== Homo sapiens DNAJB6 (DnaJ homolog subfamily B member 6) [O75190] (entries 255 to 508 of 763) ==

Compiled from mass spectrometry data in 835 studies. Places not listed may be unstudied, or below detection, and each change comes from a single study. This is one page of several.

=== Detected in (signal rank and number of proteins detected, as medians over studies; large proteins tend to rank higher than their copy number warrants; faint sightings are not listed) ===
- breast	#2600 of 6600 (2 studies, 1600 to 3600)
- PSN1 cells	#3100 of 8900 (1 study)
- brain endothelial cells	#3000 of 8500 (1 study)
- fibroblasts	#2800 of 7300 (3 studies, 2200 to 3000)
- mammary xenograft tumor (Homo sapiens with Mus musculus)	#3000 of 8100 (1 study)
- lung endothelial cells	#3000 of 8500 (1 study)
- skin tumor	#2700 of 6500 (1 study)
- white matter	#1700 of 2600 (3 studies, 860 to 2600)
- HUVEC	#2800 of 7300 (4 studies, 2400 to 3600)
- neuroepithelial stem cells	#1900 of 3200 (1 study)
- kidney endothelial cells	#3100 of 8500 (1 study)
- iPSC-derived neurons	#2700 of 6600 (5 studies, 840 to 4300)
- gingival fibroblasts (Homo sapiens with Human alphaherpesvirus 1)	#2400 of 5200 (1 study)
- SK-MEL-28 cells	#3500 of 11000 (1 study)
- skull bone marrow	#2200 of 4300 (1 study)
- colon organoids	#2900 of 7500 (1 study)
- pancreatic stellate cells	#2200 of 4200 (1 study)
- lung	#2900 of 7300 (4 studies, 2800 to 3400)
- KGN cells	#2200 of 4100 (3 studies, 1200 to 2300)
- HUVEC-CS cells	#2600 of 5900 (1 study)
- blood platelets	#1900 of 3200 (3 studies, 720 to 2100)
- OE33 cells	#2500 of 5500 (1 study)
- JeKo-1 cells	#2500 of 5500 (1 study)
- transplanted colon organoids	#2800 of 6700 (1 study)
- T cells	#2100 of 4000 (3 studies, 1900 to 2300)
- RCC4 cells	#2700 of 6300 (1 study)
- C-28/I2 cells	#2100 of 3800 (1 study)
- hTERT RPE-1 cells	#2900 of 7100 (3 studies, 2000 to 4100)
- fibroblasts (Homo sapiens with Murine respirovirus)	#2900 of 7300 (1 study)
- MM.1S cells	#2700 of 6400 (4 studies, 2200 to 4000)
- BLM cells	#3000 of 7700 (1 study)
- LGG275 astrocytoma cells	#2500 of 5300 (1 study)
- LS174T cells	#2600 of 6000 (1 study)
- A549 cells (Homo sapiens with Simian adenovirus Y25 with Severe acute respiratory syndrome coronavirus 2)	#2700 of 6400 (1 study)
- N/TERT-1 keratinocytes	#2800 of 6900 (1 study)
- WI-38 cells	#1700 of 2500 (1 study)
- RKO cells	#2800 of 6500 (6 studies, 1100 to 4100)
- Flp-In 293 cells	#3000 of 7700 (1 study)
- SK-MEL-147 cells	#3100 of 8000 (1 study)
- iPSC-derived microglia	#2400 of 5000 (2 studies, 2200 to 2700)
- foreskin fibroblasts	#2900 of 7200 (1 study)
- cardiac endothelial cells	#3200 of 8400 (1 study)
- NCI-H1975 cells	#3100 of 7900 (1 study)
- DLD-1 cells	#3300 of 8900 (3 studies, 2800 to 3800)
- HEL92.1.7 cells	#2600 of 5800 (1 study)
- PL-21 cells	#2600 of 5700 (1 study)
- stem cell-derived islets	#2400 of 4700 (1 study)
- SET-2 cells	#2700 of 5900 (1 study)
- A673 cells	#2700 of 5900 (2 studies, 2000 to 3400)
- GP2d cells	#2700 of 6200 (1 study)
- MEG-01 cells	#3000 of 7300 (2 studies, 2700 to 3300)
- organotypic epidermis	#2900 of 6700 (1 study)
- U2OS cells	#2900 of 6900 (10 studies, middle half 2000 to 3800)
- THP-1 macrophages	#2600 of 5500 (6 studies, 1300 to 3900)
- skull	#2300 of 4200 (2 studies, 2200 to 2400)
- Ishikawa cells	#2600 of 5400 (2 studies, 2400 to 2700)
- pelvis	#2600 of 5400 (1 study)
- PC-3 and PC-3M cells	#1800 of 2600 (1 study)
- cervical squamous cell carcinoma cells	#2800 of 6300 (1 study)
- KM12L4a cells	#2700 of 5600 (1 study)
- Huh7 cells (Homo sapiens with MERS coronavirus)	#2900 of 6900 (1 study)
- A549 cells	#3000 of 7100 (20 studies, middle half 2200 to 3600)
- KG-1a cells	#2800 of 6000 (1 study)
- SNU-C5 cells (Homo sapiens with Escherichia coli)	#3400 of 9100 (1 study)
- blood outgrowth endothelial cells	#3300 of 8300 (1 study)
- monocyte-derived macrophages	#2700 of 5700 (6 studies, 1900 to 3700)
- Huh7 cells	#3100 of 7400 (9 studies, middle half 2300 to 3300)
- 2102Ep cells	#2000 of 3200 (1 study)
- A549 cells (Homo sapiens with Influenza A virus)	#3300 of 8600 (3 studies, 1900 to 3900)
- A549 cells (Homo sapiens with Influenza B virus)	#2600 of 5300 (1 study)
- OCI-AML3 cells	#2600 of 5100 (2 studies, 2400 to 2700)
- OVSAHO cells	#2500 of 5000 (1 study)
- acute myeloid leukemia cells	#2400 of 4300 (1 study)
- NCI-H929 cells	#3300 of 8500 (1 study)
- Calu-3 cells	#3100 of 7400 (2 studies, 2300 to 3900)
- SQ20B cells	#2000 of 3200 (1 study)
- A549-ACE2 cells (Homo sapiens with Severe acute respiratory syndrome coronavirus 2)	#2700 of 5700 (3 studies, 2600 to 3800)
- articular chondrocytes	#3100 of 7200 (1 study)
- skin fibroblasts	#2300 of 4100 (3 studies, 2200 to 3100)
- SK-N-SH cells	#2100 of 3300 (1 study)
- thoracic aorta	#3000 of 6800 (1 study)
- aortic endothelial cells	#2800 of 6100 (2 studies, 2500 to 3200)
- RPE1 cells	#2600 of 5100 (2 studies, 2300 to 2900)
- DKFZ-BT40 cells	#2700 of 5600 (1 study)
- melanoma	#3100 of 7300 (3 studies, 2900 to 4100)
- tumor	#2900 of 6200 (1 study)
- SK-BR-3 cells	#2700 of 5700 (2 studies, 1800 to 3700)
- breast tumor	#2400 of 4500 (4 studies, 2100 to 2700)
- BT-549 cells	#3100 of 7000 (3 studies, 2200 to 3800)
- A431 cells	#3300 of 7900 (3 studies, 2900 to 5300)
- SK-MEL-239 cells	#2500 of 4700 (1 study)
- SIG-M5 cells	#2800 of 5800 (1 study)
- OCI-AML5 cells	#2800 of 5900 (1 study)
- right atrium	#2700 of 5200 (2 studies, 2400 to 3000)
- HCT-15 cells	#2800 of 5900 (2 studies, 2700 to 2900)
- JHOC-5 cells	#3100 of 6900 (2 studies, 2700 to 3400)
- intermediate monocytes	#2400 of 4100 (1 study)
- trophoblast stem cells	#2400 of 4400 (1 study)
- SW480 and SW620 cells	#2200 of 3700 (1 study)
- tumor pericytes	#2800 of 5600 (1 study)
- SCC61 cells	#2100 of 3300 (1 study)
- SNU-C5 cells	#3300 of 8000 (1 study)
- ML-2 cells	#2800 of 5800 (1 study)
- MDA-MB-415 cells	#2400 of 4000 (1 study)
- renal proximal tubular epithelial cells	#3000 of 6400 (1 study)
- Ramos cells	#2800 of 5500 (4 studies, 1300 to 4000)
- UM-UC-3 cells	#2700 of 5200 (1 study)
- CHME3 cells	#2300 of 3800 (1 study)
- bladder cancer cell lines	#2600 of 4900 (1 study)
- A2780 cells	#3200 of 7300 (3 studies, 3000 to 3800)
- JSQ-3 cells	#2100 of 3300 (1 study)
- medulloblastoma	#3300 of 7700 (2 studies, 3100 to 3500)
- peripheral blood mononuclear cells	#3000 of 6300 (3 studies, 2100 to 3600)
- olfactory mucosa	#2200 of 3300 (1 study)
- occipital artery	#2400 of 4200 (1 study)
- mesenchymal stem cells	#2200 of 3300 (1 study)
- HLE-B3 cells	#2600 of 4600 (1 study)
- skin	#2300 of 3700 (5 studies, 750 to 2400)
- intestinal organoid monolayers (Homo sapiens with microbial community)	#3000 of 6300 (1 study)
- pancreatic islets	#2900 of 5800 (2 studies, 2700 to 3100)
- colon cancer cells	#3000 of 6100 (1 study)
- A549-ACE2 cells (Homo sapiens with Severe acute respiratory syndrome-related coronavirus)	#2900 of 5700 (1 study)
- dermal lymphatic endothelial cells	#2600 of 4600 (1 study)
- KMS-34 cells	#2600 of 4700 (1 study)
- MO3.13 cells	#2100 of 3100 (1 study)
- tonsil	#2700 of 5000 (1 study)
- CD4+ CAR-T cells	#2700 of 5100 (1 study)
- HBEC3-KT cells	#2600 of 4600 (1 study)
- Jurkat cells	#3100 of 6500 (13 studies, middle half 1900 to 3800)
- endothelial colony forming cells	#3500 of 8300 (1 study)
- SK-N-SH cells (Homo sapiens with West Nile virus)	#2200 of 3200 (1 study)
- umbilical vein endothelial cells	#3000 of 5900 (3 studies, 1600 to 4300)
- temporal artery	#2500 of 4200 (1 study)
- retinal pigment epithelium	#3300 of 7100 (1 study)
- OVCAR-3 cells	#3600 of 8700 (2 studies, 3400 to 3900)
- renal proximal tubular epithelial cells (Homo sapiens with BK polyomavirus)	#3100 of 6400 (1 study)
- HFFF2 cells (Homo sapiens with Human betaherpesvirus 5)	#3200 of 6800 (1 study)
- A549-ACE2 cells	#2900 of 5700 (3 studies, 2300 to 3200)
- H9 embryonic stem cells	#2600 of 4600 (1 study)
- CD8+ CAR-T cells	#3100 of 6400 (1 study)
- pelvis bone marrow	#2900 of 5500 (1 study)
- pancreatic cancer cells	#3300 of 7000 (2 studies, 2700 to 3900)
- HepG2 cells	#3500 of 7800 (12 studies, middle half 3000 to 4400)
- medulloblastoma tumor	#3600 of 8300 (1 study)
- SK-N-SH cells (Homo sapiens with Japanese encephalitis virus)	#2200 of 3200 (1 study)
- OCI-AML2 cells	#3100 of 6100 (1 study)
- NCI-H292 cells	#3000 of 6000 (1 study)
- soleus muscle	#2700 of 4700 (2 studies, 1700 to 3700)
- neuroblastoma cells	#2400 of 3800 (1 study)
- proximal tubular epithelial cells	#3200 of 6400 (1 study)
- VL-17A cells	#3100 of 6100 (1 study)
- MV4-11 cells	#3300 of 6700 (5 studies, 1900 to 4400)
- brain microvascular endothelial cells	#3200 of 6500 (2 studies, 3000 to 3500)
- SD-1 cells	#3000 of 5700 (1 study)
- Capan-2 cells	#2800 of 4900 (1 study)
- MDA-MB-468 cells	#3300 of 6700 (3 studies, 2800 to 3500)
- HPNE cells	#2800 of 4900 (1 study)
- U1 cells (Homo sapiens with Human immunodeficiency virus 1)	#3200 of 6400 (1 study)
- HEK293 Flp-In cells	#3700 of 8400 (1 study)
- memory T cells	#3000 of 5500 (1 study)
- HCCLM3 cells	#3100 of 5800 (1 study)
- A549 cells (Homo sapiens with Severe acute respiratory syndrome coronavirus 2)	#3200 of 6000 (2 studies, 3000 to 3300)
- Ewing sarcoma cells	#3500 of 7300 (1 study)
- DKFZ-BT66 cells	#3100 of 5700 (1 study)
- A-498 cells	#3500 of 7400 (1 study)
- HAP1 cells	#3500 of 7100 (9 studies, middle half 2300 to 3600)
- craniopharyngioma	#3000 of 5300 (1 study)
- SUM159PT cells	#3100 of 5600 (4 studies, 2200 to 3500)
- HFFF-TERT fibroblasts (Homo sapiens with Human betaherpesvirus 5)	#3500 of 7000 (2 studies, 3200 to 3700)
- prostate cancer organoids	#3500 of 7100 (1 study)
- HaCaT cells (Homo sapiens with Human alphaherpesvirus 1)	#3200 of 5800 (1 study)
- A549-hACE2 cells (Homo sapiens with Severe acute respiratory syndrome coronavirus 2)	#3400 of 6700 (1 study)
- exocrine pancreas	#3400 of 6700 (1 study)
- IMR-90 cells	#3600 of 7500 (1 study)
- kidney	#3400 of 6400 (1 study)
- NB1 cells	#3800 of 8300 (2 studies, 3800 to 3900)
- iPSC-derived neuronal cells	#3700 of 7600 (1 study)
- MCF10A cells	#3600 of 7200 (5 studies, 1900 to 4500)
- WaGa cells (Homo sapiens with Merkel cell polyomavirus)	#2700 of 4000 (1 study)
- 22Rv1 cells	#3300 of 6000 (3 studies, 1800 to 4100)
- brain	#3000 of 5100 (3 studies, 1000 to 4400)
- A549-hACE2 cells	#3500 of 6700 (1 study)
- HaCaT cells	#3900 of 8400 (3 studies, 3100 to 4600)
- colon goblet cells	#3500 of 6800 (1 study)
- THP-1 cells	#3300 of 6100 (7 studies, 2400 to 4300)
- T47D cells	#3200 of 5700 (4 studies, 1600 to 4000)
- NCI-H1568 cells	#3600 of 7200 (1 study)
- AMO-1 cells	#3100 of 5300 (1 study)
- monocytes	#2700 of 3900 (1 study)
- HCC1937 cells	#2700 of 4100 (1 study)
- AsPC-1 cells	#3500 of 6700 (1 study)
- midbrain organoids	#3400 of 6300 (1 study)
- MOLM-13 cells	#3800 of 7600 (2 studies, 3000 to 4500)
- SNU-387 cells	#3400 of 6300 (2 studies, 3100 to 3800)
- vertebra	#3300 of 5700 (1 study)
- naive T cells	#3200 of 5400 (1 study)
- left atrium	#3200 of 5300 (1 study)
- prostate cancer cells	#4000 of 8400 (2 studies, 3700 to 4400)
- iPSC-derived myoblasts	#3300 of 5700 (1 study)
- liver spheroids	#3400 of 5900 (1 study)
- colon	#3400 of 5800 (2 studies, 3300 to 3400)
- ovarian carcinoma	#2900 of 4400 (1 study)
- Calu-3 cells (Homo sapiens with Severe acute respiratory syndrome coronavirus 2)	#3800 of 7400 (3 studies, 2600 to 4000)
- vertebra bone marrow	#3300 of 5400 (1 study)
- MelJuSo cells	#3200 of 5000 (2 studies, 2100 to 4200)
- cerebral organoids	#3600 of 6500 (6 studies, 1900 to 4500)
- NIH:OVCAR-3 cells	#3200 of 4900 (1 study)
- iPSC-derived retinal pigment epithelium	#3900 of 7600 (1 study)
- HEL cells	#3300 of 5500 (1 study)
- fibroblasts (Homo sapiens with human cytomegalovirus)	#3700 of 6600 (1 study)
- SK-N-BE(2) cells (Homo sapiens with Human alphaherpesvirus 3)	#3400 of 5600 (1 study)
- Ewing sarcoma xenograft tumors (Homo sapiens with Mus musculus)	#3400 of 5600 (1 study)
- BT-474 cells	#3600 of 6100 (3 studies, 2400 to 3600)
- N/TERT keratinocytes	#3100 of 4700 (1 study)
- jejunal enteroids	#3700 of 6700 (1 study)
- Hs 578T cells	#3500 of 5800 (1 study)
- PEO1 cells	#3700 of 6300 (1 study)
- esophagus	#3200 of 4600 (2 studies, 2300 to 4000)
- ERα-CALUX cells	#3200 of 4700 (1 study)
- kidney tubulointerstitium	#3800 of 6800 (1 study)
- blood neutrophils	#3300 of 5000 (1 study)
- LS180 cells	#4900 of 11000 (1 study)
- LM3 cells	#3400 of 5300 (1 study)
- HT-29 cells	#4100 of 7500 (5 studies, 1600 to 4500)
- SK-OV-3 cells	#3300 of 4800 (1 study)
- granulosa cells	#3600 of 5700 (1 study)
- liver metastasis	#4000 of 7000 (1 study)
- LP-1 cells	#4300 of 8100 (1 study)
- ovarian tumor	#4100 of 7300 (3 studies, 3400 to 4200)
- dermal fibroblasts	#3700 of 5800 (5 studies, 1600 to 5000)
- LS1034 cells	#4300 of 7900 (1 study)
- skin organoid epidermis	#4100 of 7100 (1 study)
- SaOS-2 cells	#4100 of 7000 (1 study)
- hESC-derived organoids	#4100 of 7200 (1 study)
- OV231 cells	#4100 of 7200 (1 study)
- PNT1A cells	#3600 of 5300 (1 study)
- COR-L24 cells	#4600 of 8500 (1 study)
- SKM-1 cells	#3800 of 6000 (1 study)
- jejunal enterocytes	#3900 of 6200 (1 study)
- glioma stem cells	#4200 of 7000 (1 study)
- IGROV1 cells	#3600 of 5200 (1 study)
- cancer cell lines	#4000 of 6600 (1 study)
- low-grade serous ovarian carcinoma cell lines	#3700 of 5500 (1 study)
- NCI-H660 cells	#4800 of 9500 (1 study)
- colorectal cancer organoids	#4000 of 6400 (1 study)
- OV81.2 cells	#4300 of 7200 (1 study)
- HFFF2 cells	#4100 of 6700 (1 study)
- LNCaP cells	#4100 of 6600 (3 studies, 3000 to 4500)
- SK-N-BE(2) cells	#3800 of 5600 (1 study)
- THP-1 macrophages (Homo sapiens with Vaccinia virus)	#4300 of 7200 (1 study)
- K029A cells	#4100 of 6600 (1 study)
- HFFF-TERT fibroblasts (Homo sapiens with human cytomegalovirus)	#4400 of 7300 (1 study)
- SU.86.86 cells	#4500 of 7900 (1 study)
- lentoid bodies	#4800 of 8700 (1 study)